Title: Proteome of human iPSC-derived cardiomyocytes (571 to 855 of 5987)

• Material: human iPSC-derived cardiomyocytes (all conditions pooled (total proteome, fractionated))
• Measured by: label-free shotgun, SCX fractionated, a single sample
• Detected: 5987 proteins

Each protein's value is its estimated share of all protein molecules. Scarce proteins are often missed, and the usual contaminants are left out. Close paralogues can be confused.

rank	symbol	accession	protein	amount (%)
571	LMNB2	Q03252	Lamin-B2	0.036
572	TBCA	O75347	Tubulin-specific chaperone A	0.035
573	IGF2BP3	O00425	Insulin-like growth factor 2 mRNA-binding protein 3	0.035
574	PABPC1	P11940	Polyadenylate-binding protein 1	0.035
575	BCAT2	O15382	Branched-chain-amino-acid aminotransferase, mitochondrial	0.035
576	PRKAR1A	P10644	cAMP-dependent protein kinase type I-alpha regulatory subunit	0.035
577	SLC25A24	Q6NUK1	Mitochondrial adenyl nucleotide antiporter SLC25A24	0.035
578	PARP1	P09874	Poly [ADP-ribose] polymerase 1	0.035
579	DCTN2	Q13561	Dynactin subunit 2	0.035
580	TAGLN2	P37802	Transgelin-2	0.035
581	SEC61B	P60468	Protein transport protein Sec61 subunit beta	0.035
582	POSTN	Q15063	Periostin	0.035
583	ACTR2	P61160	Actin-related protein 2	0.035
584	HMGA1	P17096	High mobility group protein HMG-I/HMG-Y	0.035
585	CCT8	P50990	T-complex protein 1 subunit theta	0.035
586	RCN1	Q15293	Reticulocalbin-1	0.035
587	VAMP3	Q15836	Vesicle-associated membrane protein 3	0.034
588	ARF4	P18085	ADP-ribosylation factor 4	0.034
589	MT-CO3	P00414	Cytochrome c oxidase subunit 3	0.034
590	CAPZA1	P52907	F-actin-capping protein subunit alpha-1	0.034
591	ARHGAP1	Q07960	Rho GTPase-activating protein 1	0.034
592	FKBP2	P26885	Peptidyl-prolyl cis-trans isomerase FKBP2	0.034
593	DAD1	P61803	Dolichyl-diphosphooligosaccharide--protein glycosyltransferase subunit DAD1	0.034
594	RBBP7	Q16576	Histone-binding protein RBBP7	0.034
595	SURF4	O15260	Surfeit locus protein 4	0.034
596	DDX1	Q92499	ATP-dependent RNA helicase DDX1	0.034
597	CRABP2	P29373	Cellular retinoic acid-binding protein 2	0.033
598	IARS2	Q9NSE4	Isoleucine--tRNA ligase, mitochondrial	0.033
599	PPP2CB	P62714	Serine/threonine-protein phosphatase 2A catalytic subunit beta isoform	0.033
600	CRAT	P43155	Carnitine O-acetyltransferase	0.033
601	CAPNS1	P04632	Calpain small subunit 1	0.033
602	TOMM40	O96008	Mitochondrial import receptor subunit TOM40 homolog	0.033
603	CAPZA2	P47755	F-actin-capping protein subunit alpha-2	0.033
604	ACOT1/ACOT2	Q86TX2	Acyl-coenzyme A thioesterase 1	0.033
605	G3BP2	Q9UN86	Ras GTPase-activating protein-binding protein 2	0.033
606	HNRNPF	P52597	Heterogeneous nuclear ribonucleoprotein F	0.032
607	HNRNPH2	P55795	Heterogeneous nuclear ribonucleoprotein H2	0.032
608	MAPRE1	Q15691	Microtubule-associated protein RP/EB family member 1	0.032
609	EIF4H	Q15056	Eukaryotic translation initiation factor 4H	0.032
610	MPC2	O95563	Mitochondrial pyruvate carrier 2	0.032
611	RAP1A	P62834	Ras-related protein Rap-1A	0.032
612	PSMB2	P49721	Proteasome subunit beta type-2	0.032
613	COA3	Q9Y2R0	Cytochrome c oxidase assembly factor 3 homolog, mitochondrial	0.032
614	TMEM14C	Q9P0S9	Transmembrane protein 14C	0.032
615	POPDC2	Q9HBU9	Popeye domain-containing protein 2	0.032
616	VAT1	Q99536	Synaptic vesicle membrane protein VAT-1 homolog	0.032
617	SEPTIN7	Q16181	Septin-7	0.032
618	GLO1	Q04760	Lactoylglutathione lyase	0.032
619	YWHAH	Q04917	14-3-3 protein eta	0.032
620	RPS27L	Q71UM5	Ribosomal protein eS27-like	0.031
621	HSPA6/HSPA7	P17066	Heat shock 70 kDa protein 6	0.031
622	SSR4	P51571	Translocon-associated protein subunit delta	0.031
623	CSE1L	P55060	Exportin-2	0.031
624	PSMB3	P49720	Proteasome subunit beta type-3	0.031
625	LAP3	P28838	Cytosol aminopeptidase	0.031
626	CCT4	P50991	T-complex protein 1 subunit delta	0.031
627	U2AF2	P26368	Splicing factor U2AF 65 kDa subunit	0.031
628	DDX5	P17844	Probable ATP-dependent RNA helicase DDX5	0.031
629	CCT7	Q99832	T-complex protein 1 subunit eta	0.031
630	CAVIN1	Q6NZI2	Caveolae-associated protein 1	0.031
631	ACAA1	P09110	3-ketoacyl-CoA thiolase, peroxisomal	0.031
632	KCND2	Q9NZV8	A-type voltage-gated potassium channel KCND2	0.031
633	NDUFA11	Q86Y39	NADH dehydrogenase [ubiquinone] 1 alpha subcomplex subunit 11	0.031
634	PA2G4	Q9UQ80	Proliferation-associated protein 2G4	0.031
635	SLC16A1	P53985	Monocarboxylate transporter 1	0.031
636	YBX1	P67809	Y-box-binding protein 1	0.031
637	TRIM55	Q9BYV6	Tripartite motif-containing protein 55	0.031
638	ADH5	P11766	Alcohol dehydrogenase class-3	0.031
639	ITGB1	P05556	Integrin beta-1	0.031
640	OPA1	O60313	Dynamin-like GTPase OPA1, mitochondrial	0.031
641	APOBEC2	Q9Y235	C->U-editing enzyme APOBEC-2	0.031
642	DYNLL1	P63167	Dynein light chain 1, cytoplasmic	0.031
643	CPSF6	Q16630	Cleavage and polyadenylation specificity factor subunit 6	0.031
644	MT-ND1	P03886	NADH-ubiquinone oxidoreductase chain 1	0.03
645	ALDH1B1	P30837	Aldehyde dehydrogenase X, mitochondrial	0.03
646	MYH13	Q9UKX3	Myosin-13	0.03
647	RPL3	P39023	Large ribosomal subunit protein uL3	0.03
648	SCP2	P22307	Sterol carrier protein 2	0.03
649	ADD1	P35611	Alpha-adducin	0.03
650	AFG3L2	Q9Y4W6	Mitochondrial inner membrane m-AAA protease component AFG3L2	0.03
651	GLRX5	Q86SX6	Glutaredoxin-related protein 5, mitochondrial	0.03
652	TCP1	P17987	T-complex protein 1 subunit alpha	0.03
653	SLC25A1	P53007	Tricarboxylate transport protein, mitochondrial	0.03
654	CLTB	P09497	Clathrin light chain B	0.03
655	NUDT21	O43809	Cleavage and polyadenylation specificity factor subunit 5	0.03
656	HTRA1	Q92743	Serine protease HTRA1	0.03
657	CORO6	Q6QEF8	Coronin-6	0.03
658	PTGES2	Q9H7Z7	Prostaglandin E synthase 2	0.03
659	PCMT1	P22061	Protein-L-isoaspartate(D-aspartate) O-methyltransferase	0.03
660	ACTR1A	P61163	Alpha-centractin	0.03
661	CFL2	Q9Y281	Cofilin-2	0.03
662	PRKDC	P78527	DNA-dependent protein kinase catalytic subunit	0.03
663	RNPS1	Q15287	RNA-binding protein with serine-rich domain 1	0.03
664	SMYD1	Q8NB12	Histone-lysine N-methyltransferase SMYD1	0.029
665	PSMD4	P55036	26S proteasome non-ATPase regulatory subunit 4	0.029
666	NOP56	O00567	Nucleolar protein 56	0.029
667	FKBP10	Q96AY3	Peptidyl-prolyl cis-trans isomerase FKBP10	0.029
668	BCL2A1/ST20	Q16548	Bcl-2-related protein A1	0.029
669	CALM2	E7EMB3	Calmodulin	0.029
670	NDUFC2	O95298	NADH dehydrogenase [ubiquinone] 1 subunit C2	0.029
671	SNRPA1	P09661	U2 small nuclear ribonucleoprotein A'	0.029
672	EPB41L3	Q9Y2J2	Band 4.1-like protein 3	0.029
673	GNAI2	P04899	Guanine nucleotide-binding protein G(i) subunit alpha-2	0.029
674	VAPB	O95292	Vesicle-associated membrane protein-associated protein B/C	0.029
675	GNB1	P62873	Guanine nucleotide-binding protein G(I)/G(S)/G(T) subunit beta-1	0.029
676	HINT2	Q9BX68	Adenosine 5'-monophosphoramidase HINT2	0.029
677	HRC	P23327	Sarcoplasmic reticulum histidine-rich calcium-binding protein	0.029
678	HIGD2A	Q9BW72	HIG1 domain family member 2A, mitochondrial	0.029
679	NASP	P49321	Nuclear autoantigenic sperm protein	0.029
680	STOML2	Q9UJZ1	Stomatin-like protein 2, mitochondrial	0.029
681	PSMA3	P25788	Proteasome subunit alpha type-3	0.029
682	FSCN1	Q16658	Fascin	0.029
683	ARHGDIA	P52565	Rho GDP-dissociation inhibitor 1	0.028
684	FBL	P22087	rRNA 2'-O-methyltransferase fibrillarin	0.028
685	NOP58	Q9Y2X3	Nucleolar protein 58	0.028
686	ELOB	Q15370	Elongin-B	0.028
687	MRPS6	P82932	Small ribosomal subunit protein bS6m	0.028
688	RTRAF	Q9Y224	RNA transcription, translation and transport factor protein	0.028
689	PSMC6	P62333	26S proteasome regulatory subunit 10B	0.028
690	HSPA4	P34932	Heat shock 70 kDa protein 4	0.028
691	PSMD13	Q9UNM6	26S proteasome non-ATPase regulatory subunit 13	0.028
692	MGST1	P10620	Microsomal glutathione S-transferase 1	0.028
693	MYO18A	Q92614	Unconventional myosin-XVIIIa	0.028
694	GPX1	P07203	Glutathione peroxidase 1	0.028
695	TOMM7	Q9P0U1	Mitochondrial import receptor subunit TOM7 homolog	0.028
696	RANBP1	P43487	Ran-specific GTPase-activating protein	0.028
697	LYRM7	Q5U5X0	Complex III assembly factor LYRM7	0.028
698	CD59	P13987	CD59 glycoprotein	0.028
699	FABP5	Q01469	Fatty acid-binding protein 5	0.028
700	HNRNPA0	Q13151	Heterogeneous nuclear ribonucleoprotein A0	0.028
701	FLOT2	Q14254	Flotillin-2	0.028
702	UBE2L3/UBE2L5	P68036	Ubiquitin-conjugating enzyme E2 L3	0.028
703	ISYNA1	Q9NPH2	Inositol-3-phosphate synthase 1	0.028
704	RAC1/RAC3	P63000	Ras-related C3 botulinum toxin substrate 1	0.028
705	GSTM2	P28161	Glutathione S-transferase Mu 2	0.027
706	PSMB7	Q99436	Proteasome subunit beta type-7	0.027
707	ACSF2	Q96CM8	Medium-chain acyl-CoA ligase ACSF2, mitochondrial	0.027
708	NARS1	O43776	Asparagine--tRNA ligase, cytoplasmic	0.027
709	MLIP	Q5VWP3	Muscular LMNA-interacting protein	0.027
710	KHSRP	Q92945	Far upstream element-binding protein 2	0.027
711	PRKAR2A	P13861	cAMP-dependent protein kinase type II-alpha regulatory subunit	0.027
712	PSPC1	Q8WXF1	Paraspeckle component 1	0.027
713	PSMA6	P60900	Proteasome subunit alpha type-6	0.027
714	LYPLA1	O75608	Acyl-protein thioesterase 1	0.026
715	PSMB1	P20618	Proteasome subunit beta type-1	0.026
716	CHCHD6	Q9BRQ6	MICOS complex subunit MIC25	0.026
717	COQ9	O75208	Ubiquinone biosynthesis protein COQ9, mitochondrial	0.026
718	MICOS13	Q5XKP0	MICOS complex subunit MIC13	0.026
719	ADD3	Q9UEY8	Gamma-adducin	0.026
720	SEC22B	O75396	Vesicle-trafficking protein SEC22b	0.026
721	NDUFB6	O95139	NADH dehydrogenase [ubiquinone] 1 beta subcomplex subunit 6	0.026
722	IDH1	O75874	Isocitrate dehydrogenase [NADP] cytoplasmic	0.026
723	H1-10	Q92522	Histone H1.10	0.026
724	ISOC2	Q96AB3	Isochorismatase domain-containing protein 2	0.026
725	MT-ND2	P03891	NADH-ubiquinone oxidoreductase chain 2	0.026
726	PLD3	Q8IV08	5'-3' exonuclease PLD3	0.026
727	CHTOP	Q9Y3Y2	Chromatin target of PRMT1 protein	0.026
728	GCSH	P23434	Glycine cleavage system H protein, mitochondrial	0.026
729	DDOST	P39656	Dolichyl-diphosphooligosaccharide--protein glycosyltransferase 48 kDa subunit	0.026
730	RMDN1	Q96DB5	Regulator of microtubule dynamics protein 1	0.026
731	PALM2AKAP2	Q9Y2D5	PALM2-AKAP2 fusion protein	0.026
732	HNRNPUL2	Q1KMD3	Heterogeneous nuclear ribonucleoprotein U-like protein 2	0.026
733	LAMTOR5	O43504	Ragulator complex protein LAMTOR5	0.026
734	TOMM70	O94826	Mitochondrial import receptor subunit TOM70	0.025
735	DIABLO	Q9NR28	Diablo IAP-binding mitochondrial protein	0.025
736	PAFAH1B3	Q15102	Platelet-activating factor acetylhydrolase IB subunit alpha1	0.025
737	PLIN3	O60664	Perilipin-3	0.025
738	ACADSB	P45954	Short/branched chain specific acyl-CoA dehydrogenase, mitochondrial	0.025
739	NDUFB11	Q9NX14	NADH dehydrogenase [ubiquinone] 1 beta subcomplex subunit 11, mitochondrial	0.025
740	AKR1B1	P15121	Aldo-keto reductase family 1 member B1	0.025
741	PSMC3	P17980	26S proteasome regulatory subunit 6A	0.025
742	ISOC1	Q96CN7	Isochorismatase domain-containing protein 1	0.025
743	SNTA1	Q13424	Alpha-1-syntrophin	0.025
744	ABLIM1	O14639	Actin-binding LIM protein 1	0.025
745	TMEM109	Q9BVC6	Voltage-gated monoatomic cation channel TMEM109	0.025
746	RCN2	Q14257	Reticulocalbin-2	0.025
747	ACP1	P24666	Low molecular weight phosphotyrosine protein phosphatase	0.024
748	FXR1	P51114	RNA-binding protein FXR1	0.024
749	EIF1	P41567	Eukaryotic translation initiation factor 1	0.024
750	ME2	P23368	NAD-dependent malic enzyme, mitochondrial	0.024
751	CLIC1	O00299	Chloride intracellular channel protein 1	0.024
752	ERH	P84090	Enhancer of rudimentary homolog	0.024
753	PRKACA	P17612	cAMP-dependent protein kinase catalytic subunit alpha	0.024
754	MCCC2	Q9HCC0	Methylcrotonoyl-CoA carboxylase beta chain, mitochondrial	0.024
755	DBT	P11182	Lipoamide acyltransferase component of branched-chain alpha-keto acid dehydrogenase complex, mitochondrial	0.024
756	PRPF19	Q9UMS4	Pre-mRNA-processing factor 19	0.024
757	ALDH3A2	P51648	Aldehyde dehydrogenase family 3 member A2	0.024
758	PTBP1	P26599	Polypyrimidine tract-binding protein 1	0.024
759	CDK16	Q00536	Cyclin-dependent kinase 16	0.024
760	CPT2	P23786	Carnitine O-palmitoyltransferase 2, mitochondrial	0.024
761	DYNC1H1	Q14204	Cytoplasmic dynein 1 heavy chain 1	0.024
762	S100A4	P26447	Protein S100-A4	0.024
763	PLEC	Q15149	Plectin	0.024
764	PMPCA	Q10713	Mitochondrial-processing peptidase subunit alpha	0.024
765	PSMC1	P62191	26S proteasome regulatory subunit 4	0.024
766	CNN3	Q15417	Calponin-3	0.024
767	SAMM50	Q9Y512	Sorting and assembly machinery component 50 homolog	0.024
768	PSMD2	Q13200	26S proteasome non-ATPase regulatory subunit 2	0.024
769	ERLIN2	O94905	Erlin-2	0.024
770	SUCLG2	Q96I99	Succinate--CoA ligase [GDP-forming] subunit beta, mitochondrial	0.024
771	IER3IP1	Q9Y5U9	Immediate early response 3-interacting protein 1	0.024
772	MCFD2	Q8NI22	Multiple coagulation factor deficiency protein 2	0.023
773	OTUB1	Q96FW1	Ubiquitin thioesterase OTUB1	0.023
774	PSMA1	P25786	Proteasome subunit alpha type-1	0.023
775	TMEM97	Q5BJF2	Sigma intracellular receptor 2	0.023
776	HSPB2	Q16082	Heat shock protein beta-2	0.023
777	PSMD7	P51665	26S proteasome non-ATPase regulatory subunit 7	0.023
778	NPEPPS	P55786	Puromycin-sensitive aminopeptidase	0.023
779	SNRPD3	P62318	Small nuclear ribonucleoprotein Sm D3	0.023
780	MT-ND4	P03905	NADH-ubiquinone oxidoreductase chain 4	0.023
781	PSMD11	O00231	26S proteasome non-ATPase regulatory subunit 11	0.023
782	UBQLN1	Q9UMX0	Ubiquilin-1	0.023
783	FLOT1	O75955	Flotillin-1	0.023
784	ANP32E	Q9BTT0	Acidic leucine-rich nuclear phosphoprotein 32 family member E	0.023
785	HIBCH	Q6NVY1	3-hydroxyisobutyryl-CoA hydrolase, mitochondrial	0.023
786	RAB6A	P20340	Ras-related protein Rab-6A	0.023
787	SF3A3	Q12874	Splicing factor 3A subunit 3	0.023
788	SF3B1	O75533	Splicing factor 3B subunit 1	0.023
789	LMAN1	P49257	Protein ERGIC-53	0.023
790	NDUFB7	P17568	NADH dehydrogenase [ubiquinone] 1 beta subcomplex subunit 7	0.023
791	DMD	P11532	Dystrophin	0.023
792	DES	P17661	Desmin	0.023
793	PGM5	Q15124	Phosphoglucomutase-like protein 5	0.023
794	HMOX2	P30519	Heme oxygenase 2	0.022
795	CISD2	Q8N5K1	CDGSH iron-sulfur domain-containing protein 2	0.022
796	AKR1A1	P14550	Aldo-keto reductase family 1 member A1	0.022
797	MRPS25	P82663	Small ribosomal subunit protein mS25	0.022
798	PFDN5	Q99471	Prefoldin subunit 5	0.022
799	EMD	P50402	Emerin	0.022
800	RAB2A	P61019	Ras-related protein Rab-2A	0.022
801	TKT	P29401	Transketolase	0.022
802	PRDX4	Q13162	Peroxiredoxin-4	0.022
803	BCAP31	P51572	B-cell receptor-associated protein 31	0.022
804	SKP1	P63208	S-phase kinase-associated protein 1	0.022
805	HARS2	P49590	Histidine--tRNA ligase, mitochondrial	0.022
806	DYNLRB1	Q9NP97	Dynein light chain roadblock-type 1	0.022
807	PGAM2	P15259	Phosphoglycerate mutase 2	0.022
808	U2AF1	Q01081	Splicing factor U2AF 35 kDa subunit	0.022
809	PPP1R12A	O14974	Protein phosphatase 1 regulatory subunit 12A	0.022
810	TARDBP	Q13148	TAR DNA-binding protein 43	0.022
811	ANXA11	P50995	Annexin A11	0.022
812	CD63	P08962	CD63 antigen	0.022
813	RBM24	Q9BX46	RNA-binding protein 24	0.022
814	SNRPC	P09234	U1 small nuclear ribonucleoprotein C	0.022
815	PPIL1	Q9Y3C6	Peptidyl-prolyl cis-trans isomerase-like 1	0.022
816	PSMC4	P43686	26S proteasome regulatory subunit 6B	0.022
817	ARPC4	P59998	Actin-related protein 2/3 complex subunit 4	0.021
818	MRPL46	Q9H2W6	Large ribosomal subunit protein mL46	0.021
819	ACAT2	Q9BWD1	Acetyl-CoA acetyltransferase, cytosolic	0.021
820	PPIF	P30405	Peptidyl-prolyl cis-trans isomerase F, mitochondrial	0.021
821	ANP32B	Q92688	Acidic leucine-rich nuclear phosphoprotein 32 family member B	0.021
822	NDRG2	Q9UN36	Protein NDRG2	0.021
823	SYNCRIP	O60506	Heterogeneous nuclear ribonucleoprotein Q	0.021
824	SVIL	O95425	Supervillin	0.021
825	YIPF5	Q969M3	Protein YIPF5	0.021
826	TMED2	Q15363	Transmembrane emp24 domain-containing protein 2	0.021
827	DAP3	P51398	Small ribosomal subunit protein mS29	0.021
828	CPNE3	O75131	Copine-3	0.021
829	EWSR1	Q01844	RNA-binding protein EWS	0.021
830	PREP	P48147	Prolyl endopeptidase	0.021
831	CTNND1	O60716	Catenin delta-1	0.021
832	MPC1	Q9Y5U8	Mitochondrial pyruvate carrier 1	0.021
833	UFM1	P61960	Ubiquitin-fold modifier 1	0.021
834	MSN	P26038	Moesin	0.021
835	CSNK2B	P67870	Casein kinase II subunit beta	0.021
836	S1PR1	P21453	Sphingosine 1-phosphate receptor 1	0.021
837	GATC	O43716	Glutamyl-tRNA(Gln) amidotransferase subunit C, mitochondrial	0.021
838	UBE2I	P63279	SUMO-conjugating enzyme UBC9	0.021
839	TIMM8A	O60220	Mitochondrial import inner membrane translocase subunit Tim8 A	0.021
840	SF3B5	Q9BWJ5	Splicing factor 3B subunit 5	0.021
841	FECH	P22830	Ferrochelatase, mitochondrial	0.021
842	PSMA4	P25789	Proteasome subunit alpha type-4	0.021
843	ATAD1	Q8NBU5	Outer mitochondrial transmembrane helix translocase	0.021
844	GSTO1	P78417	Glutathione S-transferase omega-1	0.021
845	CTSL	P07711	Procathepsin L	0.021
846	COX8A	P10176	Cytochrome c oxidase subunit 8A, mitochondrial	0.02
847	BLTP3A	Q6BDS2	Bridge-like lipid transfer protein family member 3A	0.02
848	CLPP	Q16740	ATP-dependent Clp protease proteolytic subunit, mitochondrial	0.02
849	DNAJB11	Q9UBS4	DnaJ homolog subfamily B member 11	0.02
850	PSMC2	P35998	26S proteasome regulatory subunit 7	0.02
851	MRPS22	P82650	Small ribosomal subunit protein mS22	0.02
852	COPS5	Q92905	COP9 signalosome complex subunit 5	0.02
853	FIS1	Q9Y3D6	Mitochondrial fission 1 protein	0.02
854	NDUFA6	P56556	NADH dehydrogenase [ubiquinone] 1 alpha subcomplex subunit 6	0.02
855	TLN1	Q9Y490	Talin-1	0.02